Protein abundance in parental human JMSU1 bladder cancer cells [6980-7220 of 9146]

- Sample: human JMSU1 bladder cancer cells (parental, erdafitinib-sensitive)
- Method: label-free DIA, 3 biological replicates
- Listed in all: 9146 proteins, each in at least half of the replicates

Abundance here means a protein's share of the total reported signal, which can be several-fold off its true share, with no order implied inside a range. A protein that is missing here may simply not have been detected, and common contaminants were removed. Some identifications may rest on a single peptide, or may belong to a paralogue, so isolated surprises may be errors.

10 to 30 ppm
- ABCA7 (Phospholipid-transporting ATPase ABCA7)
- ABCD4 (Lysosomal cobalamin transporter ABCD4)
- ABHD13 (Protein ABHD13)
- ABHD3 (Phospholipase ABHD3)
- ACD (Adrenocortical dysplasia protein homolog)
- ACTMAP (Actin maturation protease)
- ADAMTSL4 (ADAMTS-like protein 4)
- ADAT2 (tRNA-specific adenosine deaminase 2)
- AGAP3 (Arf-GAP with GTPase, ANK repeat and PH domain-containing protein 3)
- AGPAT3 (1-acyl-sn-glycerol-3-phosphate acyltransferase gamma)
- ALDH2 (Aldehyde dehydrogenase, mitochondrial)
- ALDH3B1 (Aldehyde dehydrogenase family 3 member B1)
- ALG14 (UDP-N-acetylglucosamine transferase subunit ALG14)
- ANAPC16 (Anaphase-promoting complex subunit 16)
- AP3M2 (AP-3 complex subunit mu-2)
- APOL1 (Apolipoprotein L1)
- ARHGAP32 (Rho GTPase-activating protein 32)
- ARMCX4 (Armadillo repeat-containing X-linked protein 4)
- ASF1A (Histone chaperone ASF1A)
- ATP11C (Phospholipid-transporting ATPase IG)
- BCKDHB (2-oxoisovalerate dehydrogenase subunit beta, mitochondrial)
- BMI1 (Polycomb complex protein BMI-1)
- BTN3A2 (Butyrophilin subfamily 3 member A2)
- C15orf40 (UPF0235 protein C15orf40)
- C18orf32 (UPF0729 protein C18orf32)
- C3orf38 (Uncharacterized protein C3orf38)
- CA13 (Carbonic anhydrase 13)
- CAVIN3 (Caveolae-associated protein 3)
- CCDC106 (Coiled-coil domain-containing protein 106)
- CCDC117 (Coiled-coil domain-containing protein 117)
- CCDC14 (Coiled-coil domain-containing protein 14)
- CCNY (Cyclin-Y)
- CCS (Copper chaperone for superoxide dismutase)
- CDC42EP4 (Cdc42 effector protein 4)
- CDR2 (Cerebellar degeneration-related protein 2)
- CENPP (Centromere protein P)
- CENPS (Centromere protein S)
- CHML (Rab proteins geranylgeranyltransferase component A 2)
- CINP (Cyclin-dependent kinase 2-interacting protein)
- CNOT6L (CCR4-NOT transcription complex subunit 6-like)
- COIL (Coilin)
- COP1 (E3 ubiquitin-protein ligase COP1)
- COPS8 (COP9 signalosome complex subunit 8)
- CPLANE2 (Ciliogenesis and planar polarity effector 2)
- CPNE2 (Copine-2)
- CRBN (Protein cereblon)
- CRLS1 (Cardiolipin synthase (CMP-forming))
- CTSV (Cathepsin L2)
- CYB561D2 (Transmembrane reductase CYB561D2)
- CYB5R4 (Cytochrome b5 reductase 4)
- CYTH1 (Cytohesin-1)
- DBT (Lipoamide acyltransferase component of branched-chain alpha-keto acid dehydrogenase complex, mitochondrial)
- DCAF10 (DDB1- and CUL4-associated factor 10)
- DDB2 (DNA damage-binding protein 2)
- DIXDC1 (Dixin)
- DMAC1 (Distal membrane-arm assembly complex protein 1)
- DNAJC16 (DnaJ homolog subfamily C member 16)
- DSE (Dermatan-sulfate epimerase)
- DTD1 (D-aminoacyl-tRNA deacylase 1)
- DTWD2 (tRNA-uridine aminocarboxypropyltransferase 2)
- EDARADD (Ectodysplasin-A receptor-associated adapter protein)
- EDEM3 (ER degradation-enhancing alpha-mannosidase-like protein 3)
- ELL2 (RNA polymerase II elongation factor ELL2)
- EPHX4 (Epoxide hydrolase 4)
- ERF (ETS domain-containing transcription factor ERF)
- ERN1 (Serine/threonine-protein kinase/endoribonuclease IRE1)
- FADS3 (Fatty acid desaturase 3)
- FAIM (Fas apoptotic inhibitory molecule 1)
- FAM171A2 (Protein FAM171A2)
- FBLIM1 (Filamin-binding LIM protein 1)
- FBXW9 (F-box/WD repeat-containing protein 9)
- FGFR1OP2 (FGFR1 oncogene partner 2)
- FGFR4 (Fibroblast growth factor receptor 4)
- FHIT (Bis(5'-adenosyl)-triphosphatase)
- FIGNL1 (Fidgetin-like protein 1)
- FLYWCH1 (FLYWCH-type zinc finger-containing protein 1)
- FLYWCH2 (FLYWCH family member 2)
- FOXK2 (Forkhead box protein K2)
- FRA10AC1 (Protein FRA10AC1)
- FRMD4A (FERM domain-containing protein 4A)
- GABARAPL2 (Gamma-aminobutyric acid receptor-associated protein-like 2)
- GDPD1 (Lysophospholipase D GDPD1)
- GEMIN6 (Gem-associated protein 6)
- GJC1 (Gap junction gamma-1 protein)
- GLB1L2 (Beta-galactosidase-1-like protein 2)
- GNPDA2 (Glucosamine-6-phosphate deaminase 2)
- GPC6 (Glypican-6)
- GPCPD1 (Glycerophosphocholine phosphodiesterase GPCPD1)
- GPX7 (Glutathione peroxidase 7)
- HACD1 (Very-long-chain (3R)-3-hydroxyacyl-CoA dehydratase 1)
- HASPIN (Serine/threonine-protein kinase haspin)
- HOXB4 (Homeobox protein Hox-B4)
- HOXD13 (Homeobox protein Hox-D13)
- IER2 (Immediate early response gene 2 protein)
- IFITM1/IFITM3/IFITM2 (Interferon-induced transmembrane protein 1)
- IFT57 (Intraflagellar transport protein 57 homolog)
- IMPACT (Protein IMPACT)
- INO80C (INO80 complex subunit C)
- IRF2BP2 (Interferon regulatory factor 2-binding protein 2)
- KRIT1 (Krev interaction trapped protein 1)
- LCP1 (Plastin-2)
- LTBR (Tumor necrosis factor receptor superfamily member 3)
- LUM (Lumican)
- MACROH2A2 (Core histone macro-H2A.2)
- MAGED4 (Melanoma-associated antigen D4)
- MAN2A2 (Alpha-mannosidase 2x)
- MAN2B1 (Lysosomal alpha-mannosidase)
- MAP2 (Microtubule-associated protein 2)
- MAP3K5 (Mitogen-activated protein kinase kinase kinase 5)
- MAPK7 (Mitogen-activated protein kinase 7)
- MAPKAP1 (Target of rapamycin complex 2 subunit MAPKAP1)
- MARCHF6 (E3 ubiquitin-protein ligase MARCHF6)
- MCUR1 (Mitochondrial calcium uniporter regulator 1)
- MEIS3P1/MEIS3 (Putative homeobox protein Meis3-like 1)
- MEMO1 (Protein MEMO1)
- MGRN1 (E3 ubiquitin-protein ligase MGRN1)
- MIB2 (E3 ubiquitin-protein ligase MIB2)
- MICB (MHC class I polypeptide-related sequence B)
- MLLT3 (Protein AF-9)
- MON1B (Vacuolar fusion protein MON1 homolog B)
- MORC4 (MORC family CW-type zinc finger protein 4)
- MOSPD3 (Motile sperm domain-containing protein 3)
- MRPL32 (Large ribosomal subunit protein bL32m)
- MRPL41 (Large ribosomal subunit protein mL41)
- MTSS2 (Protein MTSS 2)
- MUS81 (Structure-specific endonuclease subunit MUS81)
- NAA80 (N-alpha-acetyltransferase 80)
- NAB1 (NGFI-A-binding protein 1)
- NAIF1 (Nuclear apoptosis-inducing factor 1)
- NAV2 (Neuron navigator 2)
- NCBP2 (Nuclear cap-binding protein subunit 2)
- NDE1 (Nuclear distribution protein nudE homolog 1)
- NDFIP2 (NEDD4 family-interacting protein 2)
- NDOR1 (NADPH-dependent diflavin oxidoreductase 1)
- NDUFB5 (NADH dehydrogenase [ubiquinone] 1 beta subcomplex subunit 5, mitochondrial)
- NDUFB9 (NADH dehydrogenase [ubiquinone] 1 beta subcomplex subunit 9)
- NFYB (Nuclear transcription factor Y subunit beta)
- NKAPD1 (Uncharacterized protein NKAPD1)
- NPRL3 (GATOR1 complex protein NPRL3)
- NR1H2 (Oxysterols receptor LXR-beta)
- NR2F6 (Nuclear receptor subfamily 2 group F member 6)
- NRIP1 (Nuclear receptor-interacting protein 1)
- NRIP3 (Nuclear receptor-interacting protein 3)
- NSMCE2 (E3 SUMO-protein ligase NSE2)
- OFD1 (Centriole and centriolar satellite protein OFD1)
- ORC5 (Origin recognition complex subunit 5)
- OSBPL6 (Oxysterol-binding protein-related protein 6)
- PDK2 ([Pyruvate dehydrogenase (acetyl-transferring)] kinase isozyme 2, mitochondrial)
- PEDS1 (Plasmanylethanolamine desaturase 1)
- PHYH (Phytanoyl-CoA dioxygenase, peroxisomal)
- PIGH (Phosphatidylinositol N-acetylglucosaminyltransferase subunit H)
- PIGU (GPI-anchor transamidase component PIGU)
- PIGW (Glucosaminyl-phosphatidylinositol-acyltransferase PIGW)
- PIN1 (Peptidyl-prolyl cis-trans isomerase NIMA-interacting 1)
- PKN1 (Serine/threonine-protein kinase N1)
- PMS2P11 (Putative postmeiotic segregation increased 2-like protein 11)
- PSG5 (Pregnancy-specific beta-1-glycoprotein 5)
- PSMD10 (26S proteasome non-ATPase regulatory subunit 10)
- PSMF1 (Proteasome inhibitor PI31 subunit)
- PTGES (Prostaglandin E synthase)
- PTPN4 (Tyrosine-protein phosphatase non-receptor type 4)
- PUSL1 (tRNA pseudouridine synthase-like 1)
- QSOX1 (Sulfhydryl oxidase 1)
- R3HDM1 (R3H domain-containing protein 1)
- RAB28 (Ras-related protein Rab-28)
- RAB3IP (Rab-3A-interacting protein)
- RABGAP1L (Rab GTPase-activating protein 1-like)
- RABL3 (Rab-like protein 3)
- RAP2B (Ras-related protein Rap-2b)
- RAPGEF1 (Rap guanine nucleotide exchange factor 1)
- RCAN1 (Calcipressin-1)
- RDH14 (Retinol dehydrogenase 14)
- RFLNB (Refilin-B)
- RINT1 (RAD50-interacting protein 1)
- RMI1 (RecQ-mediated genome instability protein 1)
- RNF14 (E3 ubiquitin-protein ligase RNF14)
- RNF146 (E3 ubiquitin-protein ligase RNF146)
- RRAS2 (Ras-related protein R-Ras2)
- RRM2B (Ribonucleoside-diphosphate reductase subunit M2 B)
- RSAD1 (Radical S-adenosyl methionine domain-containing protein 1, mitochondrial)
- RYBP (RING1 and YY1-binding protein)
- SDC1 (Syndecan-1)
- SELENOT (Thioredoxin reductase-like selenoprotein T)
- SGPP1 (Sphingosine-1-phosphate phosphatase 1)
- SHQ1 (Protein SHQ1 homolog)
- SIRT2 (NAD-dependent protein deacetylase sirtuin-2)
- SIRT7 (NAD-dependent protein deacetylase sirtuin-7)
- SLC38A7 (Sodium-coupled neutral amino acid transporter 7)
- SLC7A1 (High affinity cationic amino acid transporter 1)
- SLC8B1 (Mitochondrial sodium/calcium exchanger protein)
- SMG9 (Nonsense-mediated mRNA decay factor SMG9)
- SNX9 (Sorting nexin-9)
- SPATA2L (Spermatogenesis-associated protein 2-like protein)
- SPP2 (Secreted phosphoprotein 24)
- SRF (Serum response factor)
- SRGAP1 (SLIT-ROBO Rho GTPase-activating protein 1)
- ST3GAL4 (CMP-N-acetylneuraminate-beta-galactosamide-alpha-2,3-sialyltransferase 4)
- STAMBPL1 (AMSH-like protease)
- STN1 (CST complex subunit STN1)
- SUPT3H (Transcription initiation protein SPT3 homolog)
- SUPT4H1 (Transcription elongation factor SPT4)
- SYNJ2BP (Synaptojanin-2-binding protein)
- TAF9B (Transcription initiation factor TFIID subunit 9B)
- TBXA2R (Thromboxane A2 receptor)
- TCEAL1 (Transcription elongation factor A protein-like 1)
- TCEANC2 (Transcription elongation factor A N-terminal and central domain-containing protein 2)
- TCHP (Trichoplein keratin filament-binding protein)
- TDP2 (Tyrosyl-DNA phosphodiesterase 2)
- TEAD1 (Transcriptional enhancer factor TEF-1)
- TET2 (Methylcytosine dioxygenase TET2)
- THBS4 (Thrombospondin-4)
- TM2D3 (TM2 domain-containing protein 3)
- TNC (Tenascin)
- TRIM46 (Tripartite motif-containing protein 46)
- TRIM8 (E3 ubiquitin-protein ligase TRIM8)
- TRMT13 (tRNA:m(4)X modification enzyme TRM13 homolog)
- TSR2 (Pre-rRNA-processing protein TSR2 homolog)
- UBAC2 (Ubiquitin-associated domain-containing protein 2)
- UBAP1 (Ubiquitin-associated protein 1)
- UBE2Q1 (Ubiquitin-conjugating enzyme E2 Q1)
- UQCC2 (Ubiquinol-cytochrome c reductase complex assembly factor 2)
- USP32 (Ubiquitin carboxyl-terminal hydrolase 32)
- USP40 (Ubiquitin carboxyl-terminal hydrolase 40)
- USP6NL (USP6 N-terminal-like protein)
- WDR90 (WD repeat-containing protein 90)
- WIPI1 (WD repeat domain phosphoinositide-interacting protein 1)
- WNK3 (Serine/threonine-protein kinase WNK3)
- WNT5B (Protein Wnt-5b)
- ZBTB1 (Zinc finger and BTB domain-containing protein 1)
- ZBTB2 (Zinc finger and BTB domain-containing protein 2)
- ZDHHC14 (Palmitoyltransferase ZDHHC14)
- ZGPAT (Zinc finger CCCH-type with G patch domain-containing protein)
- ZMAT3 (Zinc finger matrin-type protein 3)
- ZNF131 (Zinc finger protein 131)
- ZNF16 (Zinc finger protein 16)
- ZNF165 (Zinc finger protein 165)
- ZNF267 (Zinc finger protein 267)
- ZNF335 (Zinc finger protein 335)
- ZNF395 (Zinc finger protein 395)
- ZNF592 (Zinc finger protein 592)
- ZSCAN21 (Zinc finger and SCAN domain-containing protein 21)